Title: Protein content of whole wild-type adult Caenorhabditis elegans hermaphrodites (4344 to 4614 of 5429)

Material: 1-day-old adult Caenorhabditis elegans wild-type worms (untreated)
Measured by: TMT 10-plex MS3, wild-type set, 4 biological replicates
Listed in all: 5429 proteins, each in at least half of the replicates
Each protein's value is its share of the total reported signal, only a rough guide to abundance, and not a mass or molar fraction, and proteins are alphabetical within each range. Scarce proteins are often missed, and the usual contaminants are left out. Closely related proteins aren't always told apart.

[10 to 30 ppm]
aars-1 – Alanine--tRNA ligase, mitochondrial
acox-1.4 – Acyl-coenzyme A oxidase acox-1.4
acs-3 – Fatty Acid CoA Synthetase family
aip-1 – Arsenite Inducible Protein
air-1 – Aurora/Ipl1 Related kinase
aqp-8 – AQuaPorin or aquaglyceroporin related
arl-1 – ADP-ribosylation factor-like protein 1
atl-1 – Serine/threonine-protein kinase ATR
B0261.1 – Myb-like domain-containing protein
B0416.7 – Uncharacterized protein B0416.7
B0513.4 – Transposase
blos-7 – BLOC (Biogenesis of Lysosome-related Organelles Complex) and n
bud-13 – BUD13 homolog
C03G6.17 – DUF1248 domain-containing protein
C04E12.4 – PAW domain-containing protein
C06A8.6 – U2A'/phosphoprotein 32 family A C-terminal domain-containing protein
C07H4.1 – MARVEL domain-containing protein
C08F8.2 – ATP-dependent RNA helicase SUV3 homolog, mitochondrial
C11H1.8 – Uncharacterized protein
C15F1.1 – Uncharacterized protein
C16C8.16 – Ubiquitin-like domain-containing protein
C17G1.2 – Uncharacterized protein
C17H11.2 – CNDH2_C domain-containing protein
C24G6.8 – Probable peptidyl-tRNA hydrolase 2
C27B7.7 – Ig-like and fibronectin type-III domain-containing protein C27B7.7
C31H2.4 – Putative protein C31H2.4
C32E8.9 – Ethylmalonyl-CoA decarboxylase
C36B1.11 – Uncharacterized protein
C49C3.9 – CUB_2 domain-containing protein
C50D2.7 – Probable ADP-dependent glucokinase
C53A5.17 – tRNA (guanine(37)-N(1))-methyltransferase
C56C10.7 – Probable trafficking protein particle complex subunit 13 homolog
calu-2 – CALUmenin (Calcium-binding protein) homolog
catp-1 – Cation transporting ATPase
catp-7 – Cation-transporting ATPase
cav-1 – Caveolin-1
cdc-26 – Anaphase-promoting complex subunit CDC26
cec-4 – Chromo domain-containing protein cec-4
cel-1 – mRNA-capping enzyme
CELE_D2045.8 – BTB domain-containing protein
CELE_F09C3.2 – Phosphoglycolate phosphatase
CELE_F09C8.2 – C3H1-type domain-containing protein
CELE_F10A3.17 – DUF38 domain-containing protein
CELE_F10E7.6 – Uncharacterized protein
CELE_F10G7.10 – Uncharacterized protein
CELE_F10G8.8 – PH domain-containing protein
CELE_F13A7.1 – Major sperm protein
CELE_F13B12.6 – SH2 domain-containing protein
CELE_F17B5.8 – Fuz_longin_1 domain-containing protein
CELE_F17E9.4 – TransThyretin-Related family domain
CELE_F20D6.5 – CHK kinase-like domain-containing protein
CELE_F21D5.3 – Multicopper oxidase
CELE_F22D6.2 – AN1-type domain-containing protein
CELE_F26A1.13 – Smr domain-containing protein
CELE_F26A3.5 – DDE_Tnp_1_7 domain-containing protein
CELE_F27C8.5 – BTB domain-containing protein
CELE_F31D4.2 – Sugar phosphate phosphatase
CELE_F32B6.3 – Pre-mRNA-splicing factor 18
CELE_F32D1.7 – Protein lilliputian
CELE_F33H1.4 – C2H2-type domain-containing protein
CELE_F39H11.1 – Craniofacial development protein 1
CELE_F40A3.2 – EGF-like domain-containing protein
CELE_F40F9.3 – PDZ domain-containing protein
CELE_F41E7.2 – Cation/H+ exchanger transmembrane domain-containing protein
CELE_F42A10.9 – Gamma-glutamylcyclotransferase family protein
CELE_F46C5.6 – Serine/threonine-protein phosphatase 4 regulatory subunit 4
CELE_F46F11.8 – C2H2-type domain-containing protein
CELE_F49C12.7 – CHK kinase-like domain-containing protein
CELE_F53C3.1 – Protein kinase domain-containing protein
CELE_F53F1.3 – NADP-dependent oxidoreductase domain-containing protein
CELE_F56D5.6 – FK506-binding protein 5-like
CELE_F59D12.5 – COMM domain-containing protein
CELE_H11E01.3 – Uncharacterized protein
CELE_H24G06.1 – WD_REPEATS_REGION domain-containing protein
CELE_H34I24.2 – CUB domain-containing protein
CELE_K01D12.6 – MItoGuArdin homolog
CELE_K02B7.3 – DUF148 domain-containing protein
CELE_K02F6.7 – Tudor domain-containing protein
CELE_K04G7.1 – Integrase zinc-binding domain-containing protein
CELE_K07A1.5 – Dauer Up-Regulated
CELE_K08B12.3 – Haloacid dehalogenase-like hydrolase domain-containing protein 2
CELE_K08C7.6 – GLPGLI family protein
CELE_K10C2.8 – DUF19 domain-containing protein
CELE_M01E5.3 – RNase NYN domain-containing protein
CELE_M04C9.1 – Pyroglutamyl-peptidase 1
CELE_M106.7 – DNA-directed RNA polymerase III subunit RPC9
CELE_M60.4 – MARVEL domain-containing protein
CELE_M70.1 – Domain of unknown function WSN domain-containing protein
CELE_R05F9.11 – snRNA-activating protein complex subunit 1
CELE_R07B7.2 – PUM-HD domain-containing protein
CELE_R08D7.4 – Complex 1 LYR protein domain-containing protein
CELE_T02B5.3 – Carboxylic ester hydrolase
CELE_T04B8.5 – Solute carrier family 12 member 9
CELE_T05A7.1 – Uncharacterized protein
CELE_T08B1.1 – Major facilitator superfamily (MFS) profile domain-containing protein
CELE_T08B6.9 – Secreted protein
CELE_T12D8.10 – BolA family protein
CELE_T12G3.2 – Protein kinase domain-containing protein
CELE_T16G12.6 – Exportin-T
CELE_T19A5.1 – TPR_REGION domain-containing protein
CELE_T19A6.1 – PQ-loop repeat-containing protein 1
CELE_T19B10.8 – GPI inositol-deacylase
CELE_T21B6.3 – Apple domain-containing protein
CELE_T21D12.12 – BPTI/Kunitz inhibitor domain-containing protein
CELE_T23G11.4 – Hepatocellular carcinoma-associated antigen 59
CELE_T26A8.4 – C3H1-type domain-containing protein
CELE_T27E7.1 – Secreted protein
CELE_T27E9.2 – Cytochrome b-c1 complex subunit 6
CELE_T28D6.7 – START domain-containing protein 10
CELE_T28F4.5 – Mammalian cell Death Associated Protein related
CELE_T28H10.3 – legumain
CELE_W01F3.2 – Uncharacterized protein
CELE_W05F2.3 – Transmembrane protein
CELE_Y14H12B.1 – C2H2-type domain-containing protein
CELE_Y34D9A.7 – PSP proline-rich domain-containing protein
CELE_Y37H2A.1 – Deoxyribonuclease TATDN2
CELE_Y39A1A.3 – Sjogren's syndrome/scleroderma autoantigen 1 (Autoantigen p27)
CELE_Y39G10AR.11 – TPR_MLP1_2 domain-containing protein
CELE_Y47H9C.8 – NACHT_N domain-containing protein
CELE_Y49E10.16 – Fungal lipase-type domain-containing protein
CELE_Y49E10.18 – Fungal lipase-type domain-containing protein
CELE_Y49F6B.2 – Fcf2 pre-rRNA processing C-terminal domain-containing protein
CELE_Y51F10.11 – Uncharacterized protein
CELE_Y53H1B.2 – Slit-like 3 protein
CELE_Y54G11A.9 – FeS cluster biogenesis domain-containing protein
CELE_Y54G2A.45 – Fungal lipase-type domain-containing protein
CELE_Y60A3A.21 – Conserved secreted protein
CELE_Y65B4BL.4 – Dolichyl-phosphate-mannose--protein mannosyltransferase
CELE_Y66D12A.10 – MITD1 C-terminal phospholipase D-like domain-containing protein
CELE_Y67H2A.2 – Kelch domain-containing protein 10
CELE_Y73E7A.8 – Mucin-5AC
CELE_Y82E9BR.16 – Major facilitator superfamily (MFS) profile domain-containing protein
CELE_ZC373.2 – Secreted protein
CELE_ZK1058.5 – tRNA N(3)-methylcytidine methyltransferase
CELE_ZK849.1 – PDZ domain-containing protein
che-10 – Rootletin
clh-5 – Chloride channel protein
col-101 – COLlagen
col-104 – COLlagen
col-42 – COLlagen
cox-17 – Cytochrome OXidase assembly protein
cpsf-2 – Probable cleavage and polyadenylation specificity factor subunit 2
cpt-6 – Carnitine Palmitoyl Transferase
crn-7 – Cell-death-related nuclease 7
ctf-4 – Chromosome Transmission Fidelity factor homolog
cth-1 – CystaTHionine gamma lyase
cup-2 – Derlin-1
cyk-1 – CYtoKinesis defect
cyl-1 – Cyclin L homolog cyl-1
cyn-10 – Peptidyl-prolyl cis-trans isomerase 10
dcn-1 – Defective in cullin neddylation protein 1
ddl-2 – WASH complex subunit homolog 1
ddo-3 – D-aspartate oxidase 3
dhhc-8 – Palmitoyltransferase
drd-5 – Dietary restriction down regulated
E02H1.6 – Adenylate kinase isoenzyme 6 homolog
ech-9 – Enoyl-CoA Hydratase
elli-1 – Enlarged germline granules protein 1
epg-5 – Ectopic P granules protein 5
exos-9 – EXOSome (Multiexonuclease complex) component
F12F6.7 – Probable DNA polymerase delta small subunit
F59B2.3 – N-acetylglucosamine-6-phosphate deacetylase
fbxa-4 – F-box A protein
fbxc-52 – F-box C protein
fdps-1 – Farnesyl DiPhosphate Synthetase
fem-1 – Sex-determining protein fem-1
fkb-7 – Peptidylprolyl isomerase
fmo-5 – Flavin-containing monooxygenase
fnci-1 – FANCI (Fanconi anemia complex component I) homolog
frh-1 – Frataxin, mitochondrial
frk-1 – Fer-related kinase 1
frm-4 – FERM domain (Protein4.1-ezrin-radixin-moesin) family
gap-2 – Ras GTPase-activating protein gap-2
gck-3 – Germinal center kinase 3
gpa-7 – Guanine nucleotide-binding protein alpha-7 subunit
gpcp-1 – Putative glycerophosphocholine phosphodiesterase GPCPD1 homolog 1
gstk-2 – Glutathione s-transferase kappa 2
haf-2 – HAlF transporter (PGP related)
hda-1 – Histone deacetylase 1
henn-1 – Small RNA 2'-O-methyltransferase
hil-2 – Histone H1.2
hlb-1 – Liprin-beta homolog
hpo-11 – Protein kinase domain-containing protein
impk-1 – Kinase
kle-2 – Condensin-2 complex subunit kle-2
lact-1 – Beta-LACTamase domain containing
lact-4 – Beta-LACTamase domain containing
letm-1 – LETM1 (Leucine zipper, EF-hand, TransMembrane mitochondrial protein) homolog
lin-38 – C2H2-type domain-containing protein
lrk-1 – Leucine-rich repeat serine/threonine-protein kinase 1
lsm-3 – LSM Sm-like protein
lsm-8 – LSM Sm-like protein
lst-6 – Lateral Signaling Target
mage-1 – Melanoma-Associated-antiGEn homolog
mcp-1 – GDP-D-glucose phosphorylase 1
mdt-20 – Mediator of RNA polymerase II transcription subunit 20
mdt-29 – Mediator of RNA polymerase II transcription subunit 29
memi-3 – MEiosis-to-MItosis transition associated
met-1 – Histone-lysine N-methyltransferase
mig-5 – Segment polarity protein dishevelled homolog mig-5
moa-1 – Modifier Of Apl-1 activity
mrps-11 – Mitochondrial Ribosomal Protein, Small
mut-14 – MUTator
nas-37 – Zinc metalloproteinase nas-37
ndx-1 – Putative nudix hydrolase 1
nhr-69 – Nuclear hormone receptor family member nhr-69
npp-4 – Nuclear Pore complex Protein
nprl-2 – Nitrogen Permease Regulator Like homolog
ntl-11 – NOT-Like (Yeast CCR4/NOT complex component)
orc-5 – ORC (Origin Recognition Complex) subunit
oxi-1 – OXidative stress Induced
pabp-2 – PolyA Binding Protein (Nuclear)
pak-2 – Serine/threonine-protein kinase pak-2
paqr-2 – Progestin and AdipoQ Receptor family
parp-2 – Poly [ADP-ribose] polymerase 2
pdxk-1 – PyriDoXal Kinase homolog
pes-4 – Patterned Expression Site
pghm-1 – Probable peptidylglycine alpha-hydroxylating monooxygenase 1
pho-11 – Putative acid phosphatase 11
pir-2 – Probable tyrosine-protein phosphatase pir-2
pqn-39 – Prion-like-(Q/N-rich)-domain-bearing protein
pqn-70 – Prion-like-(Q/N-rich)-domain-bearing protein
prx-12 – Peroxisome assembly protein 12
psf-1 – Probable DNA replication complex GINS protein PSF1
ptr-4 – PaTched Related family
R05D3.12 – Putative DNA topoisomerase 2, mitochondrial
R107.2 – ATP-dependent (S)-NAD(P)H-hydrate dehydratase
R11F4.1 – Probable glycerol kinase
rab-19 – RAB family
rabx-5 – RAB eXchange factor
rbc-2 – RaBConnectin related
rfc-1 – RFC (DNA replication factor) family
rfl-1 – NEDD8-activating enzyme E1 catalytic subunit
rga-3 – Rho GTPase Activating protein
rom-1 – Rhomboid-related protein 1
rpb-9 – DNA-directed RNA polymerase II subunit rpb-9
rtcb-1 – RNA-splicing ligase RtcB homolog
set-14 – SET domain-containing protein 14
set-16 – Histone-lysine N-methyltransferase
sft-1 – SURF1-like protein
skr-14 – SKp1 Related (Ubiquitin ligase complex component)
smg-5 – Nonsense-mediated mRNA decay protein
smg-7 – DNA/RNA-binding domain-containing protein
smg-8 – Nonsense-mediated mRNA decay factor SMG8
smg-9 – Nonsense-mediated mRNA decay factor SMG9
smim-14 – Small integral membrane protein 14
smn-1 – SMN (Human Survival Motor Neuron gene) homolog
snf-11 – Transporter
snpc-1.2 – SNAPc (Small Nuclear RNA Activating Complex) homolog
ssp-35 – Sperm Specific family, class P
stc-1 – STCH (Truncated HSP) family
sto-1 – Stomatin-1
swsn-7 – SWI/SNF chromatin remodeling complex subunit swsn-7
swsn-9 – SWI/SNF nucleosome remodeling complex component
T19C3.2 – Uncharacterized protein T19C3.2
tag-196 – Cathepsin F
tag-257 – Protein kinase domain-containing protein
tatn-1 – Tyrosine aminotransferase
tbc-7 – TBC (Tre-2/Bub2/Cdc16) domain family
tgt-1 – Queuine tRNA-ribosyltransferase catalytic subunit
tmd-2 – TropoMoDulin
ttm-1 – Zinc transporter ttm-1
ubxn-6 – UBX domain-containing protein 6
ugt-41 – UDP-GlucuronosylTransferase
ule-3 – Uterine Lumin Expressed/locailized
unc-83 – Nuclear migration protein unc-83
usp-3 – Ubiquitinyl hydrolase 1
xpc-1 – XPC (Xeroderma Pigmentosum group C) DNA repair gene homolog
Y39B6A.34 – COA8 family protein Y39B6A.34, mitochondrial
Y57G11C.3 – Putative 6-phosphogluconolactonase
zig-7 – Zwei Ig domain protein zig-7